At3g07670, Rubisco methyltransferase family protein, Arabidopsis thaliana

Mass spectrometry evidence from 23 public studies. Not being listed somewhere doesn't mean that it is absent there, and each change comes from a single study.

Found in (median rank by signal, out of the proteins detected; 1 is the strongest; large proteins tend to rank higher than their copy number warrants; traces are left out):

- shoot [rank 1500 of 3700 (3 studies, 770 to 2100)]
- seedling [rank 1900 of 4300 (7 studies, 1400 to 2700)]
- seedling (Arabidopsis thaliana with Actinacidiphila cocklensis) [rank 1500 of 2400 (1 study)]
- leaf [rank 1700 of 3000 (6 studies, 1500 to 2600)]
- seedling (Arabidopsis thaliana with Actinacidiphila bryophytorum) [rank 1500 of 2400 (1 study)]
- rosette [rank 2100 of 3800 (3 studies, 1400 to 2100)]
- whole plant [rank 2500 of 4600 (3 studies, 2300 to 3200)]
- leaf epidermis [rank 2500 of 3700 (1 study)]

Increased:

- seedlings of Arabidopsis thaliana Col-0 | clpc1 mutant vs wild type | 1.9× (n=3)
- whole seedlings of Arabidopsis thaliana Col-0 grown 3 days in the dark | 24 h white light vs 0 h (etiolated) | 4.8× (n=3)
- whole seedlings of Arabidopsis thaliana Col-0 grown 3 days in the dark | 48 h white light vs 0 h (etiolated) | 6.5× (n=3)
- whole seedlings of Arabidopsis thaliana Col-0 grown 3 days in the dark | 72 h white light vs 0 h (etiolated) | 5.9× (n=3)
- whole seedlings of Arabidopsis thaliana Col-0 grown 3 days in the dark | 96 h white light vs 0 h (etiolated) | 7.3× (n=3)

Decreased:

- seedlings of Arabidopsis thaliana Col-0 | 150 mM NaCl for 2 days vs untreated, in Col-0 | 1.6× (n=3)
- Arabidopsis thaliana Col-0 plants | carbon starvation vs control with carbon | 2.1× (n=4)
- Arabidopsis thaliana Col-0 plants | nitrogen starvation vs control with nitrogen | 7.2× (n=4)
- Arabidopsis thaliana plants | carbon starvation vs control with carbon, in atg5 knockout | 4.5× (n=4)
- Arabidopsis thaliana plants | nitrogen starvation vs control with nitrogen, in atg5 knockout | 17× (n=4); this study has 4 more such comparisons